== Mus musculus Plekha2 – Pleckstrin homology domain-containing family A member 2 ==

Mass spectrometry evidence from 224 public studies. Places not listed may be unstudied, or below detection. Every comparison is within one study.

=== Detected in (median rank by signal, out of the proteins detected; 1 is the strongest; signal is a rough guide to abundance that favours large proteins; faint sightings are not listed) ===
bone marrow pro/pre-B cells — #590 of 4200 (1 study)
pre-B cells — #700 of 3000 (2 studies, 500 to 900)
induced regulatory T cells — #870 of 3800 (1 study)
small intestine epithelium — #1100 of 4900 (1 study)
lymph node T cells — #1400 of 7000 (1 study)
monocytic MDSCs — #770 of 1900 (1 study)
glomeruli — #1900 of 9700 (1 study)
MutuDC cells — #1600 of 6400 (1 study)
podocytes — #1700 of 7400 (1 study)
spleen B cells — #1600 of 5900 (2 studies, 1500 to 1700)
LLC cells — #1600 of 5500 (1 study)
activated B cells — #1900 of 7800 (2 studies, 1500 to 2300)
iKras PDAC cells — #1600 of 5100 (1 study)
small cell lung cancer cells — #1700 of 5700 (1 study)
pluripotent stem cells — #1900 of 7000 (1 study)
B cells — #1800 of 6000 (3 studies, 1800 to 2100)
natural killer cells — #1600 of 4600 (2 studies, 1500 to 1600)
spinal cord macrophages — #2300 of 8400 (1 study)
Hoxb8-derived macrophages — #1800 of 5100 (2 studies, 1700 to 1800)
γδT17 cells — #2000 of 6100 (1 study)
cytotoxic T cells — #2100 of 6600 (5 studies, 1800 to 2700)
CD8+ T cells — #2100 of 6500 (14 studies, middle half 1600 to 2500)
CD4+ T cells — #2200 of 7100 (7 studies, 1600 to 3100)
lung fibroblasts — #2200 of 7100 (1 study)
J774A.1 cells — #2100 of 5900 (1 study)
bone marrow-derived macrophages — #2100 of 6200 (7 studies, 1900 to 3100)
C2C12 cells — #2100 of 6100 (2 studies, 1700 to 2600)
immortalized bone marrow-derived macrophages — #1800 of 3900 (4 studies, 1400 to 2400)
bone marrow-derived dendritic cells — #1600 of 3200 (1 study)
T cells — #2300 of 6800 (2 studies, 1700 to 3000)
spinal cord neural stem cells — #2100 of 5400 (1 study)
lung adenocarcinoma cells — #2200 of 5500 (1 study)
marginal zone B cells — #2100 of 4900 (1 study)
splenic marginal zone B cells — #2100 of 4900 (1 study)
Th2 cells — #2600 of 7200 (2 studies, 1600 to 3600)
RAW264.7 cells — #2200 of 5300 (3 studies, 1400 to 3200)
bone marrow neutrophils — #2000 of 4000 (3 studies, 1600 to 2400)
activated splenocytes — #2200 of 5000 (1 study)
thymus — #2800 of 7900 (2 studies, 2600 to 3000)
embryonic fibroblasts — #2700 of 7300 (4 studies, 2500 to 4300)
Ba/F3 cells — #2300 of 5300 (2 studies, 1400 to 3200)
blood myeloid cells — #2500 of 6000 (1 study)
E0771 cells — #2500 of 6000 (1 study)
spleen T cells — #1900 of 3300 (1 study)
naive CD8+ T cells — #2200 of 4700 (2 studies, 2200 to 2300)
splenic red pulp macrophages — #2600 of 6400 (1 study)
BV-2 cells — #3000 of 8100 (1 study)
heart — #2200 of 4500 (4 studies, 1200 to 3100)
BMA3.1A7 cells — #2500 of 5500 (1 study)
dentate gyrus — #2300 of 4700 (1 study)
immortalized macrophages — #2400 of 4900 (1 study)
peritoneal exudate cells — #2400 of 4700 (1 study)
heart left ventricle — #2500 of 5100 (1 study)
MPC3 cells — #1800 of 2500 (1 study)
mIMCD-3 cells — #2500 of 5100 (2 studies, 1800 to 3200)
lung neutrophils — #2200 of 4000 (2 studies, 2000 to 2500)
ML-1 cells — #3000 of 7000 (1 study)
Th17 cells — #2400 of 4600 (2 studies, 1700 to 3200)
spleen — #3100 of 7400 (8 studies, middle half 2300 to 3500)
naive CD4+ T cells — #2300 of 4200 (2 studies, 1900 to 2800)
calvaria — #2500 of 4600 (1 study)
LM3 cells — #2800 of 5800 (1 study)
cultured microglia — #3100 of 7000 (1 study)
pericytes — #2600 of 5000 (1 study)
pancreatic cancer organoids — #2700 of 5100 (1 study)
hematopoietic progenitor cells — #3100 of 6600 (1 study)
microglia — #3000 of 6300 (7 studies, 2400 to 4000)
MEF cells — #2800 of 5100 (1 study)
liver sinusoidal endothelial cells — #3100 of 6500 (1 study)
glomerulus — #3100 of 6300 (3 studies, 2000 to 4200)
T-cell blasts — #2500 of 4100 (1 study)
lung — #3200 of 6500 (12 studies, middle half 2900 to 3600)
skin fibroblasts — #2900 of 5400 (1 study)
tenocytes — #3100 of 6200 (1 study)
forearm bone — #3200 of 6400 (1 study)
IMG microglial cells — #3500 of 7700 (2 studies, 3000 to 4000)
kidney glomerulus — #3800 of 8800 (1 study)
nucleus pulposus — #2600 of 4300 (1 study)
brain endothelial cells — #3400 of 7200 (1 study)
olfactory bulb — #2900 of 5200 (2 studies, 2300 to 3500)
spinal cord stem cell cultures — #2800 of 4900 (1 study)
embryonic stem cells — #3000 of 5600 (11 studies, middle half 2200 to 3600)
colon epithelial cells — #3400 of 6800 (3 studies, 1600 to 4100)
peritoneal macrophages — #3400 of 6800 (1 study)
colon — #4000 of 8800 (3 studies, 3900 to 4400)
Hepa 1-6 cells — #2900 of 4500 (1 study)
preosteoclasts — #3200 of 5600 (1 study)
forebrain — #3800 of 7600 (1 study)
left ventricle — #3100 of 5100 (2 studies, 3100 to 3200)
intestinal crypts — #2800 of 4100 (1 study)
kidney medullary cells — #2900 of 4200 (1 study)
peritoneal mast cells — #3000 of 4700 (1 study)
bone marrow — #3900 of 7600 (2 studies)
gastric epithelial cells — #3000 of 4400 (1 study)
hippocampus — #3700 of 6500 (3 studies, 3600 to 4100)
activated CD4+ T cells — #3000 of 4400 (1 study)
pelvis — #3600 of 6100 (1 study)
gonadal white adipocytes — #4000 of 7600 (1 study)
diaphragm — #3600 of 6100 (1 study)
intestinal epithelial cells — #4000 of 7300 (1 study)
muscle stem cells — #3900 of 6900 (1 study)
retina — #4000 of 7300 (1 study)
liver — #4400 of 8700 (4 studies, 2600 to 6100)
visceral adipose tissue — #4400 of 8700 (1 study)
large intestine — #4000 of 7300 (1 study)
subcutaneous adipose tissue — #4400 of 8700 (1 study)
small intestine — #3700 of 6000 (2 studies, 2900 to 4400)
primary myoblasts — #3700 of 6000 (1 study)
neural retina — #3500 of 5300 (1 study)
femur — #3800 of 6200 (1 study)
kidney — #4500 of 8600 (2 studies, 3700 to 5200)
blood progenitor cells — #4400 of 8300 (1 study)
right ventricle — #3400 of 4900 (1 study)
stomach — #4100 of 7100 (1 study)
CGR8 cells — #3800 of 6000 (1 study)
cortex — #4100 of 6700 (1 study)
colon epithelium (Mus musculus with Citrobacter rodentium) — #4000 of 6300 (1 study)
subcutaneous white adipose tissue — #4300 of 6900 (2 studies, 3900 to 4700)
cardiac outflow tract — #4100 of 6200 (1 study)
thalamus — #4900 of 8800 (1 study)
N9 microglia — #4200 of 6300 (1 study)
brown adipose tissue — #4200 of 6300 (2 studies, 2900 to 5500)
brain — #4700 of 7600 (5 studies, 3600 to 6200)
thoracic aorta — #4900 of 7900 (1 study)
Neuro-2a cells — #4700 of 7200 (2 studies, 4600 to 4800)
cerebral cortex — #5000 of 7600 (2 studies, 4400 to 5600)
intestine — #5300 of 8000 (1 study)
ovary — #5300 of 7900 (1 study)

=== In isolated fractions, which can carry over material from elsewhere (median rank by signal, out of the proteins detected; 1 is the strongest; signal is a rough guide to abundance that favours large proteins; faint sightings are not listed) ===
bone marrow, cytoplasm — #1600 of 7300 (1 study)

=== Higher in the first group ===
TLR9 ligand added vs none, in wild-type B cells stimulated with anti-IgM and anti-CD40 — splenic CD23+ B cells from mice, purified and stimulated in vitro — 1.4x (n=4)
TLR9 ligand added vs none, in Rock1 knockout B cells stimulated with anti-IgM and anti-CD40 — splenic CD23+ B cells from mice, purified and stimulated in vitro — 1.5x (n=4)
anti-CD40 + IL-4 (40 h) vs naive — B cells purified from lymph nodes of adult C57BL/6 mice — 1.6x (n=3)
anti-IgM + anti-CD40 + IL-4 (40 h) vs naive — B cells purified from lymph nodes of adult C57BL/6 mice — 1.8x (n=3)
anti-IgM + IL-4 (40 h) vs naive — B cells purified from lymph nodes of adult C57BL/6 mice — 1.9x (n=3)
high-fat diet vs normal chow diet — interscapular brown adipose tissue of mice — 1.7x (n=4)
PD0325901 only (CHIR99021 withdrawn) for 3 days vs 2iL — mouse E14Tg2a embryonic stem cells — 1.8x (n=3)
day 4 neutrophils vs day 0 progenitors, control cells — neutrophils differentiated from mouse Hoxb8 cells for 4 days vs mouse Hoxb8 cell-derived progenitors, before differentiation — 1.7x (n=3)
Kras G12D induction (doxycycline 24 h) vs uninduced — organic phase (non-RNA-bound) protein fraction (OOPS) of mouse iKras pancreatic ductal adenocarcinoma cells — 1.7x (n=8)
LPS (6 h) vs untreated — immortalized mouse macrophages (wild type) — 1.9x (n=3)
LPS (24 h) vs untreated — immortalized mouse macrophages (wild type) — 2.1x (n=3)
LPS (6 h) vs untreated, in MARCKS knockout cells — immortalized mouse macrophages with CRISPR MARCKS knockout — 2x (n=3)
ethanol vs untreated, in wild-type cells — mouse kidney medullary (KM) cells — 1.9x (n=3)
MC38 liver metastases vs intact liver — decellularized and ECM-enriched liver of C57BL/6 mice — 17x (n=4)
CCl4 vs olive oil control — liver of male C57BL/6 mice — 1.5x (n=3)
hepatocyte-specific Atg7 knockout vs control — cytoplasmic fraction of livers from 3-month-old C57BL/6 mice — 22x
IgE and IL-33 vs untreated — cultured primary mouse mast cells — 1.7x (n=4)
IL-4 and IL-33 vs untreated — cultured primary mouse mast cells — 1.7x (n=4)
monocytic MDSC vs TAM — purified monocytic myeloid-derived suppressor cells differentiated ex vivo from bone marrow of C57BL/6 mice vs ex vivo differentiated bone marrow-derived myeloid cells of C57BL/6 mice cultured in B16F0-MCSF conditioned medium — 4.8x (n=3)
cerulein-induced acute pancreatitis vs sham — pancreas of mice — 1.6x (n=6)
4 weeks vs 1 week of age — spleen of C57BL/6J mice — 2.9x (n=10)

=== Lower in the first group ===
leukemia with heterozygous mutant IL7R vs control pro/pre-B cells — sorted CD45-intermediate B220-intermediate IgM-negative pro- and pre-B cell precursors from bone marrow of mice — 1.8x (n=3)
leukemia with homozygous mutant IL7R vs control pro/pre-B cells — sorted CD45-intermediate B220-intermediate IgM-negative pro- and pre-B cell precursors from bone marrow of mice — 2.1x (n=3)
4 weeks vs 1 week of age — brain of C57BL/6J mice — 9.9x (n=9)
CD3/CD28 stimulation for 48 h vs not stimulated, Foxk1 knockout — CD8+ T cells from wild-type mice — 1.7x (n=4)
serum/LIF steady state vs 2iL ground state — mouse E14Tg2a embryonic stem cells — quantified only in 2iL ground state (n=3)
LPS (200 ng/ml, 8 h) vs untreated — immortalized bone marrow-derived macrophages (iBMDMs) from mouse — 1.7x (n=4)
NPLC0393 vs no NPLC0393, both with CCl4 — liver of male C57BL/6 mice — 1.4x (n=3)
Nedd4-2 conditional knockout vs control, both on vehicle food — lungs of adult mice with doxycycline-inducible Nedd4-2 deletion in lung epithelial cells and littermate controls — 1.8x (n=8)
32 °C vs 37 °C, both in 350 mOsm/l medium — quiescent primary lung fibroblasts from mice, grown to confluence in culture — 1.5x (n=2)
low arginine vs normal arginine medium, both with DMSO — mouse MBEC4 brain microvascular endothelial cells — quantified only in DMSO control (n=3)
osmotic stress (sucrose 450 mosm/L, 24 h) vs control medium, both Bpgm knockdown — mouse embryonic fibroblast (MEF) cells — 1.6x (n=5)
Ndufs4 knockout vs non-targeting control — allograft tumors of mouse melanoma cells grown in C57BL/6 mice — 1.9x (n=4)
24 h activation with anti-CD3/CD28 vs resting, young mice — naive CD4+ T cells purified from spleens of mice — 1.7x (n=3)
rd10 (vehicle-treated) vs normal C57BL/6J — neural retina of mice at postnatal day 18 — 1.5x (n=4)
anti-IL-17RA antibody vs vehicle gel, both with imiquimod — back skin of adult mice — 1.6x (n=6)

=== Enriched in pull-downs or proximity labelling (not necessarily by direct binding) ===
FLAG-C18ORF25 pull-down vs FLAG-GFP alone, basal state — anti-FLAG pull-downs from mouse C2C12 myotubes expressing FLAG-C18ORF25 vs anti-FLAG pull-downs from mouse C2C12 myotubes expressing FLAG-GFP — 4.4x (n=4)
CD6-Strep-tag pull-down vs untagged wild-type control, both treated 300 s with pervanadate — Strep-Tactin pull-downs from long-term expanded primary CD4+ T cells of C57BL/6 mice — 2.2x (n=9)
PI(3,4,5)P3 beads vs control beads — PIP-bead pull-downs from mouse CD4+ T cells — quantified only in PIP3 (n=2)
Advillin-Cre TurboID vs Cre-negative control, both given biotin water — streptavidin pull-downs from L3-L5 dorsal root ganglia of adult mice fed biotin water — 6.4x (n=8)
PSD95 intrabody-TurboID vs control TurboID, wild-type mice, 6 months — biotinylated proteins captured from hippocampal CA1 pyramidal neurons of mice — 2.7x (n=4)
5' cap0 ssRNA vs 5' hydroxyl ssRNA — nucleic acid affinity pull-downs from lysates of mouse RAW 264.7 macrophages — quantified only in ssRNA-CAP0 (n=4)
5' cap1 ssRNA vs 5' hydroxyl ssRNA — nucleic acid affinity pull-downs from lysates of mouse RAW 264.7 macrophages — quantified only in ssRNA-CAP1 (n=4)

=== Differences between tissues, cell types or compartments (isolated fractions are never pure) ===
MoVes vs large EVs — extracellular vesicles from mouse 4T1 breast cancer cells — 6.1x lower (n=3)
exosomes vs parental cell lysate — Mus musculus T-cell blasts — 3.4x lower (n=3)

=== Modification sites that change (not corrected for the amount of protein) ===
S184 phosphorylation (Q9ERS5): MEK inhibitor vs DMSO — mouse Ba/F3 pro-B cells expressing JAK2 V617F — 1.8x lower (n=4)
S184 phosphorylation (Q9ERS5): Ybx1 shRNA knockdown vs non-targeting shRNA — mouse Ba/F3 pro-B cells expressing JAK2 V617F — 1.8x lower (n=4)
S314 phosphorylation (Q9ERS5): etoposide (0.5 µM, 4 h) vs untreated — mouse embryonic stem cells grown in SILAC medium — 3.1x higher (n=2)
S314 phosphorylation (Q9ERS5): 450 mOsm/l medium vs 350 mOsm/l control, both at 37 °C — quiescent primary lung fibroblasts from mice, grown to confluence in culture — 1.3x higher (n=2)
S314 phosphorylation (Q9ERS5): 32 °C vs 37 °C, both in 350 mOsm/l medium — quiescent primary lung fibroblasts from mice, grown to confluence in culture — 1.8x lower (n=2)
S401 phosphorylation (Q9ERS5): JAK2 V617F vs wild-type JAK2, both untreated — mouse Ba/F3 pro-B cells expressing JAK2 — 7.4x lower (n=4)
S401 phosphorylation (Q9ERS5): EPO vs untreated, wild-type JAK2 — mouse Ba/F3 pro-B cells expressing JAK2 — 8.7x lower (n=4)
S401 phosphorylation (Q9ERS5): pilocarpine-induced status epilepticus vs mock treatment, both 4 h after, diazepam given to both — hippocampus of adult male C57BL/6N mice — 1.4x higher (n=4)
S401 phosphorylation (Q9ERS5): pilocarpine-induced status epilepticus vs mock treatment, both 24 h after, diazepam given to both — hippocampus of adult male C57BL/6N mice — 1.5x higher (n=4)
S401 phosphorylation (Q9ERS5): 450 mOsm/l medium vs 350 mOsm/l control, both at 37 °C — quiescent primary lung fibroblasts from mice, grown to confluence in culture — 2.2x higher (n=2)
S401 phosphorylation (Q9ERS5): 32 °C vs 37 °C, both in 350 mOsm/l medium — quiescent primary lung fibroblasts from mice, grown to confluence in culture — 5.5x lower (n=2)